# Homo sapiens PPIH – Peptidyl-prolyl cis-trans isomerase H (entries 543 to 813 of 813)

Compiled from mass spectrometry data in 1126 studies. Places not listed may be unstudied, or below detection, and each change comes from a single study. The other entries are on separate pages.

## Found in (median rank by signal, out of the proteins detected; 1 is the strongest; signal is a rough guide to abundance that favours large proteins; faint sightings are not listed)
- Caco-2 cells | #2500 of 6000 (4 studies, 400 to 3300)
- OE19 cells | #1900 of 3200 (1 study)
- aortic valve | #2000 of 3800 (1 study)
- thyroid gland | #2100 of 4100 (2 studies, 1800 to 2400)
- iPSC-derived macrophages | #2400 of 5300 (3 studies, 1300 to 3100)
- SU.86.86 cells | #2900 of 7900 (1 study)
- MCF7-TR cells | #1800 of 3100 (1 study)
- HFF-1 cells (Homo sapiens with Human betaherpesvirus 5) | #2300 of 5100 (1 study)
- substantia nigra | #2400 of 5200 (1 study)
- astrocytes (Homo sapiens with Human immunodeficiency virus 1 with Severe acute respiratory syndrome coronavirus 2) | #2500 of 5600 (1 study)
- A549 cells (Homo sapiens with Severe acute respiratory syndrome coronavirus 2) | #2200 of 4500 (3 studies, 2200 to 2300)
- Caco-2 cells (Homo sapiens with Severe acute respiratory syndrome coronavirus 2) | #2400 of 5100 (4 studies, 1700 to 3200)
- OKF6/TERT1 cells | #2100 of 4100 (1 study)
- neutrophils | #1800 of 2900 (4 studies, 1200 to 2200)
- PeTa cells | #2000 of 3700 (1 study)
- SK-HEP-1 cells | #2000 of 3600 (1 study)
- mitral valve | #1800 of 3000 (1 study)
- SU-DIPGXIII cells | #1700 of 2600 (1 study)
- skin fibroblasts | #2200 of 4400 (7 studies, 2000 to 3100)
- bone marrow mesenchymal progenitor cells | #2000 of 3500 (1 study)
- naive pluripotent stem cells | #2200 of 4300 (1 study)
- astrocytes (Homo sapiens with Severe acute respiratory syndrome coronavirus 2) | #2500 of 5600 (1 study)
- HLE-B3 cells | #2300 of 4600 (1 study)
- K029A cells | #2800 of 6600 (1 study)
- NCI-H2030 cells | #2600 of 5600 (2 studies, 2300 to 2800)
- LGG275 astrocytoma cells | #2500 of 5300 (1 study)
- exocrine pancreas | #2600 of 5800 (2 studies, 2400 to 2900)
- prefrontal cortex | #3200 of 8500 (1 study)
- carotid atherosclerotic plaque | #2300 of 4400 (1 study)
- A549 cells (Homo sapiens with Human adenovirus C serotype 5) | #2600 of 5600 (1 study)
- urinary bladder | #2300 of 4600 (1 study)
- adipose-derived stem cells | #1900 of 3100 (1 study)
- RD cells (Homo sapiens with Enterovirus A71) | #1800 of 2600 (1 study)
- SCC61 cells | #2000 of 3300 (1 study)
- brainstem organoids | #1900 of 3000 (1 study)
- frontal lobe | #1900 of 3000 (1 study)
- OMM2.5 cells | #2000 of 3400 (1 study)
- Flp-In T-REx 293 cells | #3200 of 8300 (1 study)
- OVCAR-8 cells | #2800 of 6300 (2 studies, 2600 to 3000)
- KGN cells | #2200 of 4100 (3 studies, 2100 to 2400)
- pelvis bone marrow | #2600 of 5500 (1 study)
- kidney cortex | #2800 of 6200 (1 study)
- left ventricle | #2600 of 5600 (4 studies, 2200 to 3000)
- A673 cells | #2700 of 5900 (2 studies, 2300 to 3200)
- A549-ACE2 cells | #2700 of 5700 (3 studies, 1500 to 4000)
- A549-ACE2 cells (Homo sapiens with Severe acute respiratory syndrome coronavirus 2) | #2700 of 5700 (3 studies, 1600 to 4100)
- honeycomb cyst airway | #2100 of 3500 (1 study)
- macrophages | #2200 of 3900 (1 study)
- brown adipocytes | #2000 of 3100 (1 study)
- A549-ACE2 cells (Homo sapiens with Severe acute respiratory syndrome-related coronavirus) | #2700 of 5700 (1 study)
- pancreatic islets | #2700 of 5800 (2 studies)
- AsPC-1 cells | #2300 of 4000 (3 studies, 1200 to 2500)
- SaOS-2 cells | #3000 of 7000 (1 study)
- pluripotent stem cell-derived neurons | #2300 of 4100 (1 study)
- bronchoalveolar lavage fluid | #2000 of 3200 (2 studies, 970 to 3100)
- foreskin fibroblasts | #2000 of 3000 (3 studies, 1400 to 2000)
- IMR-32 cells | #2000 of 3200 (1 study)
- coronary artery smooth muscle cells | #2200 of 3600 (2 studies, 1900 to 2500)
- cerebellum | #2300 of 3900 (1 study)
- NCI-H838 cells | #2100 of 3100 (1 study)
- Ishikawa cells | #2700 of 5400 (2 studies, 1700 to 3700)
- iPSC-derived astrocytes | #3000 of 6800 (4 studies, 1500 to 3700)
- colon mucosa | #2500 of 4600 (2 studies, 2200 to 2800)
- dorsolateral prefrontal cortex | #2000 of 2800 (1 study)
- induced hepatocytes | #2800 of 5900 (1 study)
- middle temporal gyrus | #2100 of 3200 (1 study)
- circulating osteoprogenitor cells | #2000 of 2900 (1 study)
- heart left ventricle | #2800 of 5500 (3 studies, 1900 to 3300)
- U251 cells | #3100 of 6600 (2 studies, 2300 to 3800)
- C-28/I2 cells | #2400 of 3800 (1 study)
- H1975 cells | #2100 of 3000 (1 study)
- myotubes | #2200 of 3500 (2 studies, 1300 to 3200)
- SNU-423 cells | #3100 of 6600 (1 study)
- BT40 cells | #2600 of 4600 (1 study)
- intermediate monocytes | #2500 of 4100 (1 study)
- Panc 10.05 cells | #2900 of 5500 (1 study)
- bronchial epithelial cells | #2600 of 4600 (2 studies, 2300 to 2900)
- sensorimotor cortex | #2200 of 3200 (1 study)
- retinal pigment epithelium | #3300 of 7100 (1 study)
- pancreas | #3100 of 6200 (3 studies, 1900 to 3700)
- thoracic aorta | #3200 of 6800 (1 study)
- monocytes | #2300 of 3400 (2 studies, 1900 to 2700)
- BT-549 cells | #3300 of 7000 (3 studies, 1400 to 3800)
- stem cell-derived cardiomyocyte aggregates | #2500 of 4000 (1 study)
- LNCaP AI cells | #3200 of 6700 (1 study)
- hepatic stellate cells | #3200 of 6400 (1 study)
- granulosa cells | #3000 of 5700 (1 study)
- 451Lu cells | #2500 of 4000 (1 study)
- kidney tubulointerstitium | #3300 of 6800 (1 study)
- interventricular septum | #2900 of 5400 (1 study)
- TT cells | #3600 of 8100 (1 study)
- WaGa cells (Homo sapiens with Merkel cell polyomavirus) | #2600 of 4200 (1 study)
- cultured adipocytes | #3100 of 6000 (1 study)
- primary hepatocytes | #3000 of 5400 (2 studies)
- hippocampus | #2900 of 5000 (2 studies, 2300 to 3500)
- brain | #2900 of 5100 (3 studies, 2100 to 3400)
- dermal fibroblasts | #3100 of 5800 (7 studies, 1300 to 4600)
- astrocytes | #2600 of 4000 (3 studies, 1500 to 2700)
- adrenal gland | #3400 of 6900 (2 studies, 2800 to 4000)
- right atrium | #3000 of 5200 (2 studies, 2900 to 3000)
- vertebra bone marrow | #3000 of 5400 (1 study)
- bronchial epithelial cells (Homo sapiens with Severe acute respiratory syndrome coronavirus 2) | #3000 of 5400 (1 study)
- articular chondrocytes | #3500 of 7200 (1 study)
- pheochromocytoma cells | #2500 of 3600 (1 study)
- Hs 578T cells | #3100 of 5600 (2 studies, 2500 to 3700)
- bronchial epithelial cells (Homo sapiens with Severe acute respiratory syndrome-related coronavirus) | #3100 of 5400 (1 study)
- skull bone marrow | #2700 of 4300 (1 study)
- SW480 and SW620 cells | #2500 of 3700 (1 study)
- midbrain organoids | #3300 of 6300 (1 study)
- entorhinal cortex | #2900 of 4800 (1 study)
- ovarian carcinoma | #2800 of 4400 (1 study)
- Hep3B2.1-7 cells | #3400 of 6600 (1 study)
- SCaBER cells | #3100 of 5400 (1 study)
- HepAD38 cells | #2800 of 4400 (1 study)
- HEK293T cells (Homo sapiens with Severe acute respiratory syndrome coronavirus 2) | #3100 of 5200 (1 study)
- lentoid bodies | #4000 of 8700 (1 study)
- perirhinal cortex | #3000 of 4900 (1 study)
- left atrium | #3100 of 5300 (1 study)
- liver | #3200 of 5600 (9 studies, middle half 2900 to 3700)
- kidney | #2700 of 3900 (1 study)
- white matter | #3700 of 6900 (1 study)
- lung microvascular endothelial cells | #3100 of 4600 (1 study)
- HFFF-TERT fibroblasts (Homo sapiens with human cytomegalovirus) | #3500 of 5800 (1 study)
- KM12L4a cells | #3500 of 5600 (1 study)
- oral squamous cell carcinoma | #3200 of 4600 (1 study)
- CA1 region of hippocampus | #3400 of 5300 (1 study)
- synovial membrane | #3900 of 7000 (1 study)
- iPSC-derived cardioids | #3200 of 4600 (1 study)
- hepatocytes | #3400 of 5200 (2 studies, 3300 to 3600)
- temporal cortex | #3600 of 5300 (1 study)
- metastatic pancreatic ductal adenocarcinoma tumor | #4200 of 7000 (1 study)
- OE33 cells | #3800 of 5500 (1 study)

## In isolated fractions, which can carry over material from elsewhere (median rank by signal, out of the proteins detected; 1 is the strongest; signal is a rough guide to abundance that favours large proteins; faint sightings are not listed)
- liver, RIPA-soluble fraction | #91 of 2200 (1 study)
- THP-1 cells, culture medium | #280 of 2000 (1 study)
- HEK293 cells, chromatin | #470 of 4500 (1 study)
- U2OS cells, chromatin | #470 of 4400 (2 studies, 460 to 480)
- HCT116 cells, culture medium | #390 of 2400 (1 study)
- HEK293F cells, cytosol | #440 of 2900 (1 study)
- HAP1 cells, nucleus | #490 of 2400 (1 study)
- BLaER1 cells, chromatin | #700 of 4800 (1 study)
- LoVo cells, culture medium | #480 of 2100 (1 study)
- HEK293F cells, sucrose cushion pellet | #470 of 2000 (1 study)
- HEK293F cells, nucleus | #770 of 5100 (1 study)
- K562 cells, NP-40-soluble fraction | #800 of 5400 (1 study)
- COLO 205 cells, culture medium | #550 of 2200 (1 study)
- foreskin fibroblasts, nucleus | #820 of 4500 (1 study)
- MEG-01 cells, secretome | #620 of 2300 (1 study)
- MDS-L cells, nucleus | #630 of 2400 (1 study)
- pancreatic cancer cell lines, culture medium | #820 of 4100 (1 study)
- HEK293 cells, Sarkosyl-soluble fraction | #760 of 3300 (1 study)
- U2OS cells, microtubule-enriched residue | #700 of 2800 (1 study)
- K562 cells, lysosomal insoluble fraction | #790 of 3600 (1 study)
- RPE1 cells, chromatin | #900 of 4600 (1 study)
- lung cancer cell lines, culture medium | #860 of 4100 (1 study)
- HEK293 cells, nucleoplasm | #860 of 4000 (1 study)
- apoptotic bodies, extracellular vesicles | #670 of 2200 (1 study)
- HEK293T cells, microsomes | #1100 of 5600 (1 study)
- HCT116 cells, cytoplasm | #840 of 3200 (1 study)
- HEK293 cells, culture medium | #750 of 2500 (1 study)
- MDA-MB-231 cells, nucleus | #1000 of 4600 (1 study)
- colorectal cancer cell lines, culture medium | #990 of 4100 (1 study)
- HEK293F cells, cytoplasm | #1200 of 5700 (1 study)
- HNSCC cell lines, culture medium | #860 of 3000 (1 study)
- SU-DHL-5 cells, chromatin | #950 of 3400 (1 study)
- LS1034 cells, culture medium | #1200 of 5700 (1 study)
- engineered vascular tissue, ECM-enriched extract (guanidine) | #1500 of 7800 (1 study)
- SW480 cells, culture medium | #1300 of 5100 (1 study)
- engineered vascular tissue, soluble extract | #1700 of 8100 (1 study)
- cancer-associated fibroblasts, culture medium | #1200 of 4100 (1 study)
- naive pluripotent stem cells, chromatin | #1500 of 5600 (1 study)
- retina, lysis buffer extract | #1300 of 4400 (1 study)
- fibroblasts, nucleus (Homo sapiens with Murine respirovirus) | #1700 of 6600 (1 study)
- fibroblasts, nucleus | #1700 of 6600 (1 study)
- NGP cells, plasma membrane | #1500 of 5500 (1 study)
- fibroblasts, cytosol | #1800 of 6100 (1 study)

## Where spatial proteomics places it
- nucleus | NCI-H2009 cells, Flp-In 293 cells, U2OS cells, HEK293 cells, SGBS preadipocytes, iNeurons, HCT116 cells, CFBE41o- cells

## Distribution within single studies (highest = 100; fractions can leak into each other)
- haematopoietic and lymphoid cancer cell lines 100, autonomic ganglia cancer cell lines 56, endometrium cancer cell lines 53, large intestine cancer cell lines 53, down to thyroid cancer cells 31
- THP-1 cells 100, ME-1 cells 98, HEL92.1.7 cells 78, MM1 cells 74, down to KG-1 cells 32
- A375 cells 100, RPMI-7951 cells 76, G-361 cells 64, SK-MEL-3 cells 58, down to SK-MEL-1 cells 44
- embryonic stem cells 100, 2102Ep cells 97, foreskin fibroblasts 46
- HCT116 cells 100, U2OS cells 93, HEK293T cells 76, RPE1 cells 45
- HuH-6 cells 100, SNU-387 cells 84, SNU-182 cells 82, HuH-1 cells 71, down to HepG2 cells 41
- K562 cells 100, BLM cells 61, Jurkat cells 59, SK-MEL-2 cells 59, down to NCI-H2030 cells 24
- SW1990 cells 100, MIA PaCa-2 cells 69, PANC-1 cells 66, HPAC cells 61, down to Panc 10.05 cells 39
- Huh-6 cells 100, PH5CH-LTm cells 99, PH5CM-LTb1 cells 97, SNU-387 cells 83, down to HepG2 cells 41
- NCI-H23 cells culture medium 100, NCI-H1437 cells culture medium 68, NCI-H1975 cells culture medium 43
- GIN8 cells 100, GIN31 cells 96, GIN28 cells 66, astrocytes 47
- GIN8 cells membranes 100, GIN28 cells membranes 89, GIN31 cells membranes 52, astrocytes membranes 28
- PANC-1 cells 100, PANC-1 and stellate cell co-culture 81, pancreatic stellate cells 19
- CaOV3 cells 100, KURAMOCHI cells 78, NIH:OVCAR-3 cells 77, IGROV1 cells 71, down to JHOC-5 cells 47

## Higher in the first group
- concentrated conditioned medium of human bone marrow-derived multipotent stromal cells cultured in serum-free medium; CHIR99021 vs untreated: 1.8-fold (n=4)
- concentrated conditioned medium of human bone marrow-derived multipotent stromal cells cultured in serum-free medium; CHIR99021 plus IFN-gamma vs untreated: 1.8-fold (n=4)
- surgically resected breast tissue from patients with triple-negative breast cancer; triple-negative breast tumor vs matched adjacent non-tumor tissue: 1.5-fold (n=9)
- 10-week cortical organoids differentiated from human induced pluripotent stem cells vs human induced pluripotent stem cells (UCLiOO017-A-1 line); cortical organoids (IDMA medium) vs undifferentiated iPSCs: 2-fold (n=3)
- laser-microdissected epithelial cells from human fallopian tube lesions and high-grade serous carcinoma; invasive carcinoma vs FOXJ1-negative epithelium: 1.7-fold (n=6)
- crude chromatin fraction of human HEK293 cells; heat shock vs control: 2.1-fold (n=3)
- crude chromatin fraction of human HEK293 cells; heat shock followed by recovery vs control: 1.9-fold (n=3)
- urea-soluble insoluble fraction of human HEK293 cells transfected with huntingtin exon 1 constructs; Httex1 72Q-GFP vs GFP alone: 1.9-fold (n=3)
- differentiated human HepaRG cells; 5 µM chlordecone vs DMSO vehicle (24 h): 4.8-fold (n=3)
- human Huh7.5 hepatoma cells transduced with lentivirus; dengue virus 2 infection vs mock, in empty-vector control cells: 1.6-fold (n=5)
- human induced pluripotent stem cells 201B7 vs human dermal fibroblasts HDF1388 in culture; iPSC 201B7 vs parental dermal fibroblasts: 2.1-fold (n=3)
- small extracellular vesicles from the supernatant of human iPSC-derived astrocytes; JC polyomavirus infection (day 21) vs mock infection: 1.7-fold (n=4)
- human K029A melanoma cells; chronic BRAF-inhibitor resistant vs parental, both DMSO-treated: 1.4-fold (n=3)
- liver tissue from patients with hepatocellular carcinoma; hepatocellular carcinoma tumor vs adjacent non-tumor tissue: 2.1-fold (n=124)
- WHO grade I meningioma tumour tissue from patients; formalin-fixed paraffin-embedded vs fresh frozen preservation: 2.1-fold (n=8)
- formalin-fixed paraffin-embedded pancreas tissue from people; pancreatoblastoma vs normal: 1.6-fold (n=9)
- single human PC3 prostate cancer cells; cisplatin-induced drug-resistant cells vs parental: 4.1-fold (n=72)
- human U-2 OS osteosarcoma cells; 32 °C vs 37 °C in non-silencing control cells: 1.7-fold (n=4)
- human U-2 OS osteosarcoma cells; 32 °C vs 37 °C in CPSF6 knockdown cells: 1.6-fold (n=4)
- human WaGa Merkel cell carcinoma cells; TA shRNA knockdown vs wild type (10 days): 2.2-fold (n=3)

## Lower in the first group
- human A549 lung adenocarcinoma cells; bleomycin (60 ug/mL, 72 h) vs DMSO control: 1.6-fold (n=5)
- human pluripotent stem cell-derived cardiac organoids (DM-matured) with corrected DSP gene; INCB054329 vs vehicle in DSP-corrected organoids: 1.5-fold (n=4)
- adipocytes differentiated in culture from stromal vascular fraction cells of human subcutaneous adipose tissue; rosiglitazone vs solvent control: 1.6-fold (n=7)
- frontal cortex tissue homogenates from human donors; cerebral amyloid angiopathy vs non-demented controls (Braak 0-3): 1.5-fold (n=5)
- human HCC827 lung adenocarcinoma cells; gefitinib-resistant HCC827/GR vs parental HCC827: 1.6-fold (n=3)
- human HCT116 colorectal carcinoma cells; auranofin vs untreated control: 1.6-fold (n=3)
- human induced pluripotent stem cells undergoing hepatogenic differentiation; day 20 of HC3X differentiation vs day 0 undifferentiated: 1.5-fold (n=4)
- human HT-1080 fibrosarcoma cells; miR-940 overexpression vs control pre-miR transfection: 1.7-fold (n=4)
- human iPSC-derived cells carrying doxycycline-inducible NGN2, cultured feeder-free; day 14 of neuronal induction vs undifferentiated iPSCs: 1.6-fold (n=3)
- human iPSC-derived cardiomyocytes; day 60 vs day 5 of maturation, cTnC D65A mutant: 4.3-fold (n=3)
- human KOLF2.1J iPSCs differentiated into neurons in culture; day 14 of neuronal differentiation vs undifferentiated iPSCs: quantified only in day 0 (n=5)
- human Ff-I01 iPSCs differentiated into hepatocyte-like cells in 2D culture; day 11 of differentiation vs day 0 iPSCs: 1.3-fold (n=3)
- human Ff-I01 iPSCs differentiated into hepatocyte-like cells in 2D culture; day 13 of differentiation vs day 0 iPSCs: 1.4-fold (n=3)
- human Ff-I01 iPSCs differentiated into hepatocyte-like cells in 2D culture; day 17 of differentiation vs day 0 iPSCs: 1.6-fold (n=2)
- human Ff-I01 iPSCs differentiated into hepatocyte-like cells in 2D culture; day 21 of differentiation vs day 0 iPSCs: 2.3-fold (n=3)
- human LNCaP cells grown in charcoal-stripped serum medium; 10 nM R1881 vs ethanol vehicle: 1.6-fold (n=3)
- human MDA-MB-231 breast cancer cells; palbociclib (7 days) vs DMSO, in serum-containing medium: 1.6-fold (n=2)
- human MDA-MB-231 breast cancer cells; palbociclib (7 days) vs DMSO, serum-free medium for the last 24 h: 1.3-fold (n=3)
- human PC3 prostate cancer cells vs human RWPE-1 benign prostate epithelial cells; PC3 prostate cancer cells vs benign RWPE-1 cells, both in MEM: 1.6-fold (n=3)
- human RC-K8 lymphoma cell clones; ZNF217 knockout vs wild type: 1.4-fold (n=4)
- human ReNcell neural stem cells differentiated into neurons; day 8 vs day 0 of neuronal induction, 2D culture: 1.4-fold (n=2)
- human ReNcell neural stem cells differentiated into neurons; day 18 vs day 0 of neuronal induction, 2D culture: 1.4-fold (n=2)
- human ReNcell neural stem cells differentiated into neurons; day 8 vs day 0 of neuronal induction, 3D culture: 1.5-fold (n=2)
- human ReNcell neural stem cells differentiated into neurons; day 18 vs day 0 of neuronal induction, 3D culture: 1.7-fold (n=2)
- human SH-SY5Y neuroblastoma cells; retinoic acid in 10% FBS for 6 days vs undifferentiated: 1.6-fold (n=3)
- full-thickness skin biopsies from leg wounds of healthy older adults; 2 days after wounding vs 1 day after wounding: 1.8-fold (n=14)
- full-thickness skin biopsies from leg wounds of healthy older adults; 7 days after wounding vs 1 day after wounding: 1.5-fold (n=14)
- PMA-differentiated human THP-1 macrophages vs human THP-1 cells; PMA-differentiated M0 macrophages vs undifferentiated THP-1 monocytes: 1.9-fold (n=3)
- human WI-38 fibroblast cells; aging vs control: 1.7-fold

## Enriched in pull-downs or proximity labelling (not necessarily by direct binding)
- anti-HA pull-downs from human A549 cells expressing HA-tagged viral proteins; HA-SARS-CoV ORF9b pull-down vs control pull-down: 2.1-fold (n=4)
- BioID streptavidin pull-downs of BirA*-ARGLU1 from human Flp-In T-REx 293 cells vs streptavidin pull-downs of BirA* control from human Flp-In T-REx 293 cells; BirA*-ARGLU1 pull-down vs BirA* alone, both vehicle-treated: 16-fold (n=2)
- chromatin immunoprecipitates from doxycycline-induced human H9-TCF7L1 embryonic stem cells; anti-FLAG (FLAG-TCF7L1) pull-down vs IgG control: quantified only in FLAG-TCF7L1 (n=3)
- streptavidin pull-downs of biotinylated nuclear proteins from human HCT116 cells; RBM42-APEX2 pull-down vs parental control without APEX2, untreated: quantified only in RBM42-APEX2 untreated (n=3)
- streptavidin pull-downs of biotinylated nuclear proteins from human HCT116 cells; RBM42-APEX2 pull-down vs parental control without APEX2, both etoposide-treated: quantified only in RBM42-APEX2 etoposide (n=3)
- streptavidin pull-downs from human HCT116 cells; ZC3H4-TurboID pull-down vs wild-type control pull-down: 2.2-fold (n=5)
- acyl-biotin exchange streptavidin pull-downs from human HEK293 cells; hydroxylamine-treated (S-palmitoylated protein enrichment) vs no hydroxylamine control: quantified only in hydroxylamine (n=4)
- pull-downs from the nuclear fraction of DSP-crosslinked human HEK293-F cells; anti-CCT3 IP vs mock IgG IP, nuclear fraction: quantified only in nucleus CCT3 (n=4)
- Strep-Tactin pull-downs from human HEK293T cell lysate; H1.2 pull-down vs empty beads: 10-fold (n=3)
- anti-HA pull-downs from human HEK293T AIFM1 knockout cells; AIFM1-HA pull-down vs mock: quantified only in AIFM1-HA (n=4)
- RNA bait pull-downs on oligo(dT) beads from human HEK293T cell lysate; Pt1 RNA bait pull-down vs scrambled RNA bait pull-down: 3.7-fold (n=3)
- anti-FLAG pull-downs from human OVCAR5 cells; FLAG-CT45 pull-down vs FLAG alone: quantified only in FLAG-CT45 (n=3)
- nucleic acid affinity pull-downs from lysates of human THP-1 cells; poly(I:C) vs poly(C): 3.7-fold (n=4)
- streptavidin pull-downs of APEX-biotinylated proteins from tetracycline-induced human U2OS cells under sodium arsenate stress; G3BP1-APEX vs NES-APEX pull-down, both with DMSO and arsenate stress: 2.1-fold (n=3)

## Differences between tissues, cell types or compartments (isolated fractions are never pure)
- Homo sapiens; embryonal carcinoma cells vs foreskin fibroblasts: 2.1-fold higher (n=3)
- Homo sapiens CD4+ T cells; membrane/organelle fraction vs cytosol, resting cells: 1.8-fold lower (n=3)
- Homo sapiens cultured cells; nucleus vs cytoplasm in mock-infected cells: 4.5-fold higher (n=4)
- Homo sapiens; embryonic stem cells vs foreskin fibroblasts: 2.2-fold higher (n=3)
- Homo sapiens; foreskin fibroblasts vs H9 embryonic stem cells: 1.4-fold lower (n=3)
- Homo sapiens foreskin fibroblasts; nuclear vs cytoplasmic fraction, mock-infected: 7.4-fold higher (n=3)
- Homo sapiens; HCT116 vs HCT15 cells, both with BSA vehicle: 1.5-fold higher (n=6)
- Homo sapiens HEK293F cells; nuclear fraction vs cytoplasmic fraction: 2-fold higher (n=4)
- Homo sapiens; HepG2 cells vs PH5CH hepatocytes: 1.7-fold lower (n=3)
- Homo sapiens; HUVECs vs iPSCs: 1.9-fold lower (n=3)
- Homo sapiens; hiPS cells vs HEK293 cells, both carrying inducible KRAB-dCas9: 2.7-fold lower (n=3)
- Homo sapiens iPSC-derived cortical neurons; neurites vs somata, wild-type ZNF804A: 1.5-fold lower (n=5)
- sorted cells of the IDH1-mutant astrocytoma-derived line LGG275 after growth factor withdrawal; CD44-negative GLAST-negative oligodendrocyte-like cells vs CD44-positive GLAST-positive astrocyte-like cells: 1.5-fold higher (n=3)
- Homo sapiens; liver sinusoidal endothelial cells vs hepatocytes: 2.3-fold higher (n=3)
- Homo sapiens; RKO cells vs iPSCs: 1.6-fold higher (n=3)
- Homo sapiens; skull vs pelvis: 1.5-fold lower (n=15)
- human SW620 colorectal cancer cells; small extracellular vesicles vs cell lysate: 3.2-fold lower (n=3)

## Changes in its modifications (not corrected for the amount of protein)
- S6 phosphorylation (O43447): human MIA PaCa-2 cells; 10% serum (10 min) vs untreated: 51-fold higher (n=4)